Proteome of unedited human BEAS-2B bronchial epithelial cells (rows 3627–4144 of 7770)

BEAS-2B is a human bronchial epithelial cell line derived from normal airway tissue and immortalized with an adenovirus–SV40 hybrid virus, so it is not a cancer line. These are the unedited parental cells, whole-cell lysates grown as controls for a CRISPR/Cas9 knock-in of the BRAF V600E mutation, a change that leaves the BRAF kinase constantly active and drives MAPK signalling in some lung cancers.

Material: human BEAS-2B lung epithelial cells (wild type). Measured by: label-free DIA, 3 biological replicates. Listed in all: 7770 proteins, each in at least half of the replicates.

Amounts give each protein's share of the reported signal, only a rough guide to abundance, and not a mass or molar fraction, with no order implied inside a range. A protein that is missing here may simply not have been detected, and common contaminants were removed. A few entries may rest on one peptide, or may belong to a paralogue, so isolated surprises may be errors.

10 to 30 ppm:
gene	accession
AAR2	Q9Y312
ABCD1	P33897
ABHD11	Q8NFV4
ABHD17B	Q5VST6
ABLIM1	O14639
ABRAXAS2	Q15018
ABT1	Q9ULW3
ACADSB	P45954
ACBD6	Q9BR61
ADO	Q96SZ5
AGFG2	O95081
AGL	P35573
AGO3	Q9H9G7
AGPAT3	Q9NRZ7
AIDA	Q96BJ3
AKAP10	O43572
AKAP13	Q12802
AKR1C3	P42330
AKT1S1	Q96B36
AKT2	P31751
ALDH3B1	P43353
ALDOC	P09972
ALG11	Q2TAA5
AMFR	Q9UKV5
AMMECR1	Q9Y4X0
ANKRD40	Q6AI12
ANKRD52	Q8NB46
AP1G2	O75843
AP4E1	Q9UPM8
AP4S1	Q9Y587
APIP	Q96GX9
APP	P05067
ARAP3	Q8WWN8
ARFGEF2	Q9Y6D5
ARHGAP10	A1A4S6
ARHGAP18	Q8N392
ARHGEF10	O15013
ARHGEF18	Q6ZSZ5
ARID2	Q68CP9
ARL6IP4	Q66PJ3
ARL6IP6	Q8N6S5
ARMC10	Q8N2F6
ARMC8	Q8IUR7
ARSB	P15848
ASCC1	Q8N9N2
ASDURF	L0R819
ATE1	O95260
ATG5	Q9H1Y0
AVEN	Q9NQS1
BAZ1A	Q9NRL2
BBX	Q8WY36
BCR	P11274
BLOC1S1	P78537
BLOC1S5	Q8TDH9
BOLA1	Q9Y3E2
BRD3	Q15059
BTAF1	O14981
C1GALT1	Q9NS00
C1orf122	Q6ZSJ8
C2orf49	Q9BVC5
CAPN5	O15484
CARD16	Q5EG05
CASK	O14936
CASTOR2	A6NHX0
CC2D1B	Q5T0F9
CCDC18	Q5T9S5
CCDC24	Q8N4L8
CCDC9B	Q6ZUT6
CCNH	P51946
CCZ1B/CCZ1	P86790
CDC25C	P30307
CDC42EP2	O14613
CDCA5	Q96FF9
CDCA7L	Q96GN5
CDK13	Q14004
CDK16	Q00536
CDK17	Q00537
CDK19	Q9BWU1
CDK5RAP2	Q96SN8
CDKN2AIP	Q9NXV6
CENPB	P07199
CENPH	Q9H3R5
CEP41	Q9BYV8
CEP43	O95684
CEP76	Q8TAP6
CFAP298	P57076
CHAF1A	Q13111
CHCHD6	Q9BRQ6
CHD1	O14646
CHMP4A	Q9BY43
CHPF2	Q9P2E5
CIAO1	O76071
CLCN7	P51798
CLSPN	Q9HAW4
CNNM3	Q8NE01
CNOT6	Q9ULM6
COPZ2	Q9P299
COQ6	Q9Y2Z9
CPNE2	Q96FN4
CRABP2	P29373
CRLF3	Q8IUI8
CRYBG1	Q9Y4K1
CSNK1G3	Q9Y6M4
CTTNBP2NL	Q9P2B4
CYP20A1	Q6UW02
DBT	P11182
DCAF16	Q9NXF7
DCK	P27707
DCP1A	Q9NPI6
DCTN6	O00399
DDB2	Q92466
DDHD2	O94830
DDRGK1	Q96HY6
DDX24	Q9GZR7
DDX55	Q8NHQ9
DENND10	Q8TCE6
DGCR8	Q8WYQ5
DHODH	Q02127
DHX38	Q92620
DIMT1	Q9UNQ2
DIS3L2	Q8IYB7
DMAC2	Q9NW81
DNAJC1	Q96KC8
DNMBP	Q6XZF7
DNTTIP2	Q5QJE6
DOCK10	Q96BY6
DOP1B	Q9Y3R5
DPY30	Q9C005
DSN1	Q9H410
DSTYK	Q6XUX3
DTX3L	Q8TDB6
DUSP23	Q9BVJ7
DYRK1A	Q13627
DYSF	O75923
ECD	O95905
EED	O75530
EHBP1L1	Q8N3D4
EHMT1	Q9H9B1
EIF2AK4	Q9P2K8
EMC10	Q5UCC4
ENDOG	Q14249
EPHB4	P54760
EPPK1	P58107
EPS8	Q12929
ERAL1	O75616
ERBB2	P04626
ERCC3	P19447
ERI3	O43414
ERLEC1	Q96DZ1
ERLIN1	O75477
ESF1	Q9H501
ESS2	Q96DF8
EXOC5	O00471
EXOSC1	Q9Y3B2
EXTL2	Q9UBQ6
F3	P13726
FADS2	O95864
FAM107B	Q9H098
FARP1	Q9Y4F1
FBXL2	Q9UKC9
FBXO38	Q6PIJ6
FILIP1L	Q4L180
FMNL1	O95466
FMNL3	Q8IVF7
FOXK2	Q01167
FRMD6	Q96NE9
FTSJ1	Q9UET6
FUT11	Q495W5
FXN	Q16595
FYTTD1	Q96QD9
GBP2	P32456
GEMIN6	Q8WXD5
GGA1	Q9UJY5
GID4	Q8IVV7
GLRX	P35754
GLT8D1	Q68CQ7
GMEB2	Q9UKD1
GMPR	P36959
GNL3L	Q9NVN8
GOLGA5	Q8TBA6
GPBP1	Q86WP2
GPCPD1	Q9NPB8
GPD1L	Q8N335
GPHN	Q9NQX3
GPS2	Q13227
GSKIP	Q9P0R6
GSTM2	P28161
GSTZ1	O43708
GTF2H4	Q92759
GTF3C2	Q8WUA4
GTPBP10	A4D1E9
H2AC4/H2AC25/H2AC6	P04908
HAUS2	Q9NVX0
HAUS4	Q9H6D7
HAUS6	Q7Z4H7
HAUS8	Q9BT25
HEG1	Q9ULI3
HJURP	Q8NCD3
HLA-C	P10321
HMGN1	P05114
HSD17B11	Q8NBQ5
HSF1	Q00613
HTATSF1	O43719
HYPK	Q9NX55
IFIH1	Q9BYX4
IFIT2	P09913
IFIT5	Q13325
IKBKG	Q9Y6K9
ILVBL	A1L0T0
INCENP	Q9NQS7
INO80E	Q8NBZ0
INTS1	Q8N201
IRF9	Q00978
ISCA1	Q9BUE6
ISCA2	Q86U28
ISOC2	Q96AB3
ISYNA1	Q9NPH2
ITGA1	P56199
ITGA4	P13612
ITPR2	Q14571
ITPRID2	P28290
JAK1	P23458
JTB	O76095
JUNB	P17275
KAT7	O95251
KCTD5	Q9NXV2
KDM1A	O60341
KEAP1	Q14145
KIF20B	Q96Q89
KIF3A	Q9Y496
KIRREL1	Q96J84
KMT2A	Q03164
KNOP1	Q1ED39
KRT19	P08727
L2HGDH	Q9H9P8
L3HYPDH	Q96EM0
LANCL2	Q9NS86
LARS2	Q15031
LDLR	P01130
LGALSL	Q3ZCW2
LGMN	Q99538
LIG3	P49916
LPCAT3	Q6P1A2
LPIN3	Q9BQK8
LRBA	P50851
LRCH1	Q9Y2L9
LYN	P07948
LYPLAL1	Q5VWZ2
LYSMD2	Q8IV50
LZTFL1	Q9NQ48
MAEA	Q7L5Y9
MAP4K5	Q9Y4K4
MASTL	Q96GX5
MCAT	Q8IVS2
MCUB	Q9NWR8
MDP1	Q86V88
MECP2	P51608
MED10	Q9BTT4
MED17	Q9NVC6
MED18	Q9BUE0
MED22	Q15528
MELK	Q14680
METTL1	Q9UBP6
METTL3	Q86U44
MGAT2	Q10469
MIA3	Q5JRA6
MICB	Q29980
MID1	O15344
MIER1	Q8N108
MIPEP	Q99797
MKRN2	Q9H000
MLF2	Q15773
MLLT11	Q13015
MNAT1	P51948
MPDZ	O75970
MPHOSPH6	Q99547
MRM3	Q9HC36
MRPL1	Q9BYD6
MRPL2	Q5T653
MRPL21	Q7Z2W9
MRPL23	Q16540
MRPL24	Q96A35
MRPL53	Q96EL3
MRPS11	P82912
MRPS21	P82921
MRPS34	P82930
MRPS5	P82675
MRPS9	P82933
MSH3	P20585
MT-ND4	P03905
MTCL1	Q9Y4B5
MTMR9	Q96QG7
MYO5A	Q9Y4I1
NAA30	Q147X3
NAA40	Q86UY6
NAGLU	P54802
NARS2	Q96I59
NAV1	Q8NEY1
NCOR2	Q9Y618
NCS1	P62166
NDUFAF7	Q7L592
NDUFS2	O75306
NDUFS4	O43181
NEMF	O60524
NEMP1	O14524
NFKBIB	Q15653
NFYC	Q13952
NISCH	Q9Y2I1
NLRC3	Q7RTR2
NLRP2	Q9NX02
NMD3	Q96D46
NME3	Q13232
NME4	O00746
NMT2	O60551
NOL7	Q9UMY1
NOP53	Q9NZM5
NSD2	O96028
NSD3	Q9BZ95
NSL1	Q96IY1
NSMCE2	Q96MF7
NSMCE3	Q96MG7
NSMCE4A	Q9NXX6
NSUN5	Q96P11
NSUN6	Q8TEA1
NT5C3A	Q9H0P0
NTMT1	Q9BV86
NUDT9	Q9BW91
OGFOD3	Q6PK18
ORC3	Q9UBD5
OSBPL11	Q9BXB4
OSBPL2	Q9H1P3
OSGEPL1	Q9H4B0
OTUD6B	Q8N6M0
PAK1	Q13153
PAK1IP1	Q9NWT1
PALS1	Q8N3R9
PARP14	Q460N5
PCM1	Q15154
PDGFRB	P09619
PDZD11	Q5EBL8
PHF23	Q9BUL5
PIK3R2	O00459
PIP5K1A	Q99755
PLCD1	P51178
PLEKHF2	Q9H8W4
PLEKHM2	Q8IWE5
PLEKHO2	Q8TD55
PLPP3	O14495
PMM1	Q92871
POFUT2	Q9Y2G5
POLR2D	O15514
POLR2L	P62875
PPIL2	Q13356
PPIL3	Q9H2H8
PPM1A	P35813
PPP1R9B	Q96SB3
PPP2R3C	Q969Q6
PPP6R1	Q9UPN7
PRKD3	O94806
PROCR	Q9UNN8
PRORP	O15091
PRR11	Q96HE9
PRR27	Q6MZM9
PRUNE2	Q8WUY3
PTPRG	P23470
PTRH1	Q86Y79
PUDP	Q08623
PYCR3	Q53H96
QTRT2	Q9H974
RAB11FIP1	Q6WKZ4
RAB12	Q6IQ22
RAB33B	Q9H082
RABEP1	Q15276
RAD17	O75943
RAD18	Q9NS91
RANBP9	Q96S59
RAPGEF6	Q8TEU7
RARS2	Q5T160
RASAL2	Q9UJF2
RB1	P06400
RBBP6	Q7Z6E9
RBIS	Q8N0T1
RBM15B	Q8NDT2
RBM34	P42696
RBPJ	Q06330
RCC1L	Q96I51
RCOR1	Q9UKL0
RELCH	Q9P260
REPS1	Q96D71
RETREG3	Q86VR2
RIOK2	Q9BVS4
RMND1	Q9NWS8
RNASEH2A	O75792
RNGTT	O60942
RPAP3	Q9H6T3
RPF1	Q9H9Y2
RSF1	Q96T23
RUFY2	Q8WXA3
SAC3D1	A6NKF1
SAP130	Q9H0E3
SARS2	Q9NP81
SCO2	O43819
SEL1L	Q9UBV2
SEMA3C	Q99985
SEPTIN6	Q14141
SF3B4	Q15427
SH3KBP1	Q96B97
SHPK	Q9UHJ6
SIL1	Q9H173
SIRT1	Q96EB6
SIRT2	Q8IXJ6
SKA2	Q8WVK7
SKA3	Q8IX90
SKP2	Q13309
SLC25A46	Q96AG3
SLC2A6	Q9UGQ3
SLC39A1	Q9NY26
SMARCD1	Q96GM5
SMC6	Q96SB8
SMG8	Q8ND04
SMIM12	Q96EX1
SNX33	Q8WV41
SNX7	Q9UNH6
SNX9	Q9Y5X1
SPAG5	Q96R06
SPAST	Q9UBP0
SPR	P35270
SQSTM1	Q13501
SRBD1	Q8N5C6
SRC	P12931
SRGAP1	Q7Z6B7
SRPK1	Q96SB4
SRPK2	P78362
SSBP2	P81877
SSNA1	O43805
STAM2	O75886
STAMBP	O95630
STK39	Q9UEW8
SUGP1	Q8IWZ8
SULT1A3/SULT1A4	P0DMM9
SUMF1	Q8NBK3
SURF6	O75683
SV2A	Q7L0J3
SYMPK	Q92797
SYNC	Q9H7C4
SYNJ2	O15056
SYT10	Q6XYQ8
TAF7	Q15545
TAOK2	Q9UL54
TBC1D24	Q9ULP9
TDP2	O95551
TFB1M	Q8WVM0
TFCP2	Q12800
TFPI	P10646
TGM2	P21980
TKFC	Q3LXA3
TLK2	Q86UE8
TM9SF1	O15321
TMCO1	Q9UM00
TMEM209	Q96SK2
TMEM63B	Q5T3F8
TMF1	P82094
TMUB1	Q9BVT8
TOMM20	Q15388
TOR1AIP2	Q8NFQ8
TOR3A	Q9H497
TP53I3	Q53FA7
TRABD	Q9H4I3
TRAM2	Q15035
TRAPPC1	Q9Y5R8
TRAPPC13	A5PLN9
TRIM3	O75382
TRIM33	Q9UPN9
TRIM44	Q96DX7
TRIM5	Q9C035
TRIP4	Q15650
TRMT11	Q7Z4G4
TRMT1L	Q7Z2T5
TRMT61A	Q96FX7
TRRAP	Q9Y4A5
TSC22D4	Q9Y3Q8
TSPAN4	O14817
TSPYL1	Q9H0U9
TSR2	Q969E8
TTC19	Q6DKK2
TTK	P33981
UBA7	P41226
UBAC2	Q8NBM4
UBASH3A	P57075
UBASH3B	Q8TF42
UBE2D1/UBE2D4	P51668
UBR5	O95071
USP1	O94782
USP4	Q13107
VKORC1	Q9BQB6
VPS11	Q9H270
VPS13A	Q96RL7
VPS52	Q8N1B4
VPS53	Q5VIR6
VTI1B	Q9UEU0
WAPL	Q7Z5K2
WASF1	Q92558
WASHC2A	Q641Q2
WDR37	Q9Y2I8
WDR54	Q9H977
WDR55	Q9H6Y2
WDR6	Q9NNW5
WDR82	Q6UXN9
WNT5A	P41221
YJU2	Q9BW85
YTHDF3	Q7Z739
YY1	P25490
ZC3H15	Q8WU90
ZDHHC13	Q8IUH4
ZDHHC20	Q5W0Z9
ZFR	Q96KR1
ZFYVE1	Q9HBF4
ZFYVE16	Q7Z3T8